Mus musculus Dmxl2, DmX-like protein 2

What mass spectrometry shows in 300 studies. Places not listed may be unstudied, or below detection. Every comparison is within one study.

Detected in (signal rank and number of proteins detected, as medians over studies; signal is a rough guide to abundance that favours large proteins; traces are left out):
- prefrontal cortex	rank 110 of 5600 (4 studies, 41 to 200)
- medial prefrontal cortex	rank 110 of 2400 (1 study)
- thalamus	rank 210 of 5200 (2 studies, 58 to 360)
- ventral tegmental area	rank 170 of 3200 (1 study)
- frontal cortex	rank 240 of 5400 (2 studies, 230 to 250)
- cortex	rank 170 of 2500 (5 studies, 38 to 3300)
- hippocampus	rank 220 of 4100 (47 studies, middle half 150 to 510)
- cultured hippocampal neurons	rank 290 of 4400 (1 study)
- brain	rank 300 of 4400 (47 studies, middle half 120 to 750)
- primary neurons	rank 470 of 9200 (1 study)
- B16 cells	rank 400 of 5600 (1 study)
- olfactory bulb	rank 340 of 3600 (3 studies, 300 to 400)
- cerebral cortex	rank 370 of 4400 (16 studies, middle half 190 to 840)
- cortical neurons (Mus musculus with West Nile virus)	rank 400 of 4800 (1 study)
- mixed forebrain culture	rank 340 of 3300 (1 study)
- hippocampal graft (Homo sapiens with Mus musculus)	rank 560 of 7600 (1 study)
- forebrain	rank 460 of 4700 (2 studies, 440 to 470)
- striatum	rank 470 of 4700 (11 studies, middle half 250 to 750)
- corpus callosum	rank 530 of 5100 (2 studies, 200 to 860)
- dentate gyrus	rank 470 of 3800 (2 studies, 210 to 730)
- neural retina	rank 630 of 6200 (2 studies, 350 to 910)
- motor cortex	rank 370 of 2100 (1 study)
- midbrain	rank 620 of 5100 (1 study)
- nucleus accumbens	rank 380 of 1700 (4 studies, 320 to 430)
- caudate putamen	rank 370 of 1500 (1 study)
- cortico-hippocampal neurons	rank 650 of 3800 (1 study)
- Purkinje cells	rank 550 of 2600 (1 study)
- medial forebrain bundle	rank 420 of 1500 (1 study)
- cortical neurons	rank 800 of 4800 (8 studies, middle half 520 to 1100)
- brainstem	rank 820 of 5000 (2 studies, 350 to 1300)
- ventral mesencephalon	rank 470 of 1500 (1 study)
- hippocampal slice culture	rank 510 of 1800 (1 study)
- hypothalamus	rank 800 of 3900 (9 studies, middle half 590 to 980)
- femur	rank 1000 of 6200 (1 study)
- cancer-associated fibroblasts	rank 1000 of 5500 (1 study)
- alveolar macrophages	rank 870 of 4000 (1 study)
- hippocampal neurons	rank 1300 of 7300 (2 studies, 720 to 2000)
- retina	rank 880 of 3100 (15 studies, middle half 460 to 1100)
- hippocampal CA pyramidal cell layer	rank 980 of 3800 (1 study)
- spinal cord	rank 940 of 3300 (5 studies, 400 to 1200)
- cerebellum	rank 1000 of 3600 (11 studies, middle half 780 to 1200)
- dorsal root ganglion	rank 1500 of 7900 (3 studies, 500 to 2400)
- pancreas	rank 1300 of 5300 (2 studies, 1000 to 1600)
- mini-oocytes	rank 1500 of 6000 (1 study)
- spermatocytes	rank 1600 of 7000 (1 study)
- round spermatids	rank 1600 of 6100 (2 studies, 1400 to 1700)
- dentate gyrus granule cell layer	rank 1200 of 3700 (1 study)
- pancreatic islets	rank 1900 of 7200 (4 studies, 1700 to 2700)
- cortical GFP-negative cells	rank 1400 of 3900 (2 studies, 900 to 1900)
- circle of Willis	rank 1500 of 4000 (1 study)
- pelvis	rank 1900 of 6100 (1 study)
- MIN6 cells	rank 1900 of 5600 (2 studies, 1700 to 2200)
- forebrain excitatory neurons	rank 1800 of 4700 (1 study)
- lung neutrophils	rank 1700 of 4200 (1 study)
- kidney	rank 2200 of 6300 (8 studies, middle half 1600 to 3700)
- oocytes	rank 1800 of 3900 (3 studies, 1100 to 2200)
- microglia	rank 2600 of 8500 (2 studies, 930 to 4400)
- sciatic nerve	rank 2300 of 6400 (5 studies, 1100 to 3700)
- RAW264.7 cells (Mus musculus with Streptococcus suis)	rank 1500 of 2800 (1 study)
- quadriceps muscle	rank 1900 of 4000 (1 study)
- nucleus pulposus	rank 2000 of 4300 (1 study)
- brain endothelial cells	rank 2600 of 7200 (1 study)
- full-grown oocytes	rank 2000 of 4200 (1 study)
- liver	rank 2600 of 7200 (11 studies, middle half 2200 to 4100)
- B16-F10 cells	rank 2800 of 7400 (1 study)
- testis	rank 2600 of 6600 (6 studies, 250 to 5000)
- skeletal muscle	rank 2400 of 5100 (2 studies, 2200 to 2500)
- blood myeloid cells	rank 2600 of 6000 (1 study)
- spermatogonia	rank 2700 of 5900 (2 studies, 2300 to 3100)
- spinal cord macrophages	rank 3200 of 8400 (1 study)
- bone marrow neutrophils	rank 2300 of 4200 (1 study)
- lung tumor	rank 2800 of 5500 (1 study)
- peripheral nerve	rank 2100 of 2900 (1 study)
- subcutaneous adipose tissue	rank 3600 of 8700 (1 study)
- neocortex	rank 2800 of 5100 (1 study)
- immortalized macrophages	rank 2800 of 4900 (1 study)
- embryonic cerebral cortex	rank 3200 of 6200 (2 studies, 3000 to 3400)
- visceral adipose tissue	rank 4000 of 8700 (1 study)
- embryo head	rank 3600 of 7400 (1 study)
- glomeruli	rank 4200 of 9700 (1 study)
- NSC-34 cells	rank 3500 of 6300 (1 study)
- brown adipose tissue	rank 3300 of 5300 (2 studies, 1800 to 4800)
- heart	rank 3200 of 4800 (3 studies, 1700 to 3600)
- embryonic fibroblasts	rank 4300 of 9000 (1 study)
- stomach	rank 4200 of 7400 (2 studies)
- kidney tubules	rank 3700 of 5600 (1 study)
- bone marrow-derived macrophages	rank 4200 of 7000 (2 studies)
- astrocytes	rank 4200 of 6800 (2 studies, 3500 to 4900)
- gonadal white adipocytes	rank 4600 of 7600 (1 study)
- lung	rank 4800 of 7900 (3 studies, 2300 to 5300)
- podocytes	rank 4600 of 7400 (1 study)
- liver sinusoidal endothelial cells	rank 4400 of 6500 (1 study)
- gonadal adipose tissue	rank 4400 of 6400 (1 study)
- large intestine	rank 4900 of 7300 (1 study)
- spleen	rank 5400 of 7900 (2 studies, 5100 to 5600)
- anterior presomitic mesoderm	rank 5400 of 7800 (1 study)
- BV-2 cells	rank 5600 of 8100 (1 study)

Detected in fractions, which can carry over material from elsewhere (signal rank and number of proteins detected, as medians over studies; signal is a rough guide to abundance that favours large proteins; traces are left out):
- hippocampus, FACS-sorted mossy fiber synaptosomes	rank 47 of 2400 (1 study)
- brain, synaptoneurosomes	rank 72 of 4300 (1 study)
- brain, membranes	rank 100 of 3900 (3 studies, 77 to 600)
- cerebral cortex, synaptoneurosomes	rank 140 of 5500 (2 studies, 32 to 260)
- brain, synaptic vesicles	rank 110 of 3100 (1 study)
- brain, synaptosomes	rank 150 of 1800 (1 study)
- cerebral cortex, synaptosomes	rank 310 of 6400 (2 studies, 82 to 540)
- spinal cord, insoluble fraction	rank 240 of 3800 (1 study)
- striatum synaptosomes, synaptosomes	rank 210 of 2500 (1 study)
- cerebral cortex, synaptic fraction	rank 180 of 1700 (1 study)
- retina, membranes	rank 280 of 4200 (1 study)
- synaptosomes	rank 210 of 2300 (2 studies, 180 to 250)
- hippocampus, cytosol	rank 510 of 7800 (1 study)
- striatum, synaptic mitochondria	rank 210 of 1000 (1 study)
- brain, mitochondria	rank 360 of 2700 (2 studies, 340 to 380)
- hippocampus, synaptic membranes	rank 410 of 2900 (1 study)
- forebrain, integral membranes	rank 350 of 1900 (1 study)
- hippocampus, synaptosomes	rank 590 of 4800 (5 studies, 55 to 620)
- striatum, synaptosomes	rank 790 of 7800 (1 study)
- cerebral cortex, cytosol	rank 830 of 8200 (1 study)
- cerebellum, synaptic membranes	rank 550 of 3000 (1 study)
- prefrontal cortex, synaptic membranes	rank 580 of 3100 (1 study)
- cortical neuron neurites, neurites	rank 720 of 4500 (1 study)
- cortical neurons, membranes	rank 530 of 2100 (1 study)
- brain, extracellular vesicles	rank 530 of 2100 (1 study)
- striatum, synaptic membranes	rank 600 of 2700 (2 studies, 560 to 650)
- hippocampus, autophagic vesicles	rank 510 of 1800 (1 study)
- frontal cortex, synaptosomes	rank 690 of 2800 (1 study)
- inferior colliculus, synaptosome-enriched P2 fraction	rank 960 of 4700 (1 study)
- cortical neuron soma, soma	rank 1300 of 5800 (1 study)
- brain and spinal cord, myelin	rank 1300 of 4400 (1 study)

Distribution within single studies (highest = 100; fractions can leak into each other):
- brain 100, liver 16, kidney 14
- brain 100, kidney 22, liver 22
- brain 100, heart 64, skeletal muscle 39, kidney 12, down to spleen 7
- dorsal spinal cord 100, dorsal root ganglion 64, sciatic nerve 37, paw skin 8

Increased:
- splenic CD23+ B cells from mice, purified and stimulated in vitro | TLR9 ligand added vs none, in wild-type B cells stimulated with anti-IgM and anti-CD40 | 1.4x (n=4)
- brain of C57BL/6J mice | 4 weeks vs 1 week of age | 2.1x (n=9)
- immortalized mouse macrophages (wild type) | LPS (6 h) vs untreated | 2x (n=3)
- immortalized mouse macrophages (wild type) | LPS (24 h) vs untreated | 1.8x (n=3)
- immortalized mouse macrophages with CRISPR MARCKS knockout | LPS (6 h) vs untreated, in MARCKS knockout cells | 1.5x (n=3)
- immortalized mouse macrophages with CRISPR MARCKS knockout | LPS (24 h) vs untreated, in MARCKS knockout cells | 1.6x (n=3)
- kidney of C57BL/6J mice | 4 weeks vs 1 week of age | 1.8x (n=10)
- livers of adult female mice after 24 h fasting | hepatocyte Tsc1 knockout vs wild type | 1.4x (n=4)
- livers of adult female mice after 24 h fasting | hepatocyte Tsc1 knockout with RagA GTP vs wild type | 1.4x (n=4)
- CD11b-positive microglia isolated from cerebrum of mice | APP NL-G-F knock-in vs wild type, 12 months old | 1.7x (n=3)
- oocyte-like cells (mini-oocytes) induced in culture from mouse embryonic stem cells vs fully grown oocytes collected from ovaries of mice | 4F mini-oocytes (day 21) vs in vivo fully grown oocytes | 2.1x (n=3)
- oocyte-like cells (mini-oocytes) induced in culture from mouse embryonic stem cells vs fully grown oocytes collected from ovaries of mice | 8F mini-oocytes (day 21) vs in vivo fully grown oocytes | 1.6x (n=3)
- neocortex lysate of CD-1 mice | E15.5 vs E14 | 2.3x (n=3)

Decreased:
- splenic follicular B cells from mice, sorted and activated in culture with anti-IgM and IL-4 for 24 h | Myc knockout vs control | quantified only in Control (n=3)
- FACS-sorted blood progenitor cells from mice | GATA-2 -77 enhancer mutant vs wild type | 2x (n=3)
- hearts of adult C57BL/6J mice | Alpk3 W1538X mutant (control AAV9) vs wild type | 1.5x (n=5)
- quiescent primary lung fibroblasts from mice, grown to confluence in culture | 32 °C vs 37 °C, both in 350 mOsm/l medium | 1.5x (n=2)
- oocytes isolated from mouse ovaries | postnatal day 15 vs day 10 | 1.6x (n=6)
- YFP-high sorted Purkinje neurons of mice | Mfn2 knockout vs control, at 8 weeks | 1.5x (n=3)

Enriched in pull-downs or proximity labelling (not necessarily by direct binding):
- anti-DDX41 or IgG immunoprecipitates from mouse retina | anti-DDX41 pull-down from wild-type vs IgG control pull-down | 2.2x (n=4)
- pull-downs with biotinylated peptides from sciatic nerve axoplasm of mice | R3 peptide pull-down vs A3 control peptide pull-down | quantified only in R3 peptide (n=3)
- streptavidin pull-downs from striatum of adult mice with APEX2 expressed in dopaminergic neurons | APEX2 labeling vs APEX2-negative control | 7.1x (n=4)

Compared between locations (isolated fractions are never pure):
- Mus musculus | brain capillary fraction vs whole brain lysate | 4.6x lower (n=4)
- Mus musculus | isolated brain endothelial cells vs full brain tissue | 41x lower (n=4)
- Mus musculus | cerebellum vs frontal cortex | 1.6x lower (n=8)
- Mus musculus | dorsal spinal cord vs dorsal root ganglia | 1.6x higher (n=6)
- Mus musculus | kidney vs brain | 7.1x lower (n=2)
- Mus musculus | kidney vs brain | 4.6x lower (n=2)
- Mus musculus | liver vs brain | 6.4x lower (n=2)
- Mus musculus | liver vs brain | 4.7x lower (n=2)

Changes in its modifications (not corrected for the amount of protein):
- S1152 phosphorylation (Q8BPN8): mouse 3T3-L1 adipocytes differentiated in culture | antimycin A vs untreated, both insulin-stimulated | 6.4x higher (n=4)
- S1152 phosphorylation (Q8BPN8): mouse 3T3-L1 adipocytes differentiated in culture | dexamethasone vs untreated, both unstimulated | 2.2x higher (n=4)
- S1152 phosphorylation (Q8BPN8): mouse 3T3-L1 adipocytes differentiated in culture | antimycin A vs untreated, both unstimulated | 6.5x higher (n=4)
- S1399 phosphorylation (Q8BPN8): mouse Ba/F3 pro-B cells expressing JAK2 | EPO vs untreated, wild-type JAK2 | 2.1x higher (n=4)
- S1399 phosphorylation (Q8BPN8): mouse Ba/F3 pro-B cells expressing JAK2 | ruxolitinib and EPO vs EPO alone, wild-type JAK2 | 12x lower (n=4)
- S1399 phosphorylation (Q8BPN8): mouse Ba/F3 pro-B cells expressing JAK2 V617F | MEK inhibitor vs DMSO | quantified only in DMSO (n=4)
- S1856 phosphorylation (Q8BPN8): mouse Ba/F3 cells expressing FLT3-ITD with the insertion in the juxtamembrane domain | quizartinib (24 h) vs untreated | 1.5x lower (n=4)
- S473 phosphorylation (Q8BPN8): cortex of 4-6 week-old mice | TrkC D240A;D242A knock-in vs wild type | 1.5x lower (n=4)
- S481 phosphorylation (Q8BPN8): liver of mice | long-acting glucagon analogue vs vehicle, chow diet | 6.5x higher (n=4)
- T1397 phosphorylation (Q8BPN8): cultured hippocampal neurons from mouse embryos (DIV21) | high KCl (56 mM, 5 min) vs low KCl (5.6 mM, 5 min) | 1.8x higher (n=4)
- T2017 phosphorylation (Q8BPN8): cortex of 4-6 week-old mice | TrkC D240A;D242A knock-in vs wild type | 1.3x higher (n=4)
- T460 phosphorylation (Q8BPN8): cultured hippocampal neurons from mouse embryos (DIV21) | high KCl (56 mM, 5 min) vs low KCl (5.6 mM, 5 min) | 1.4x higher (n=4)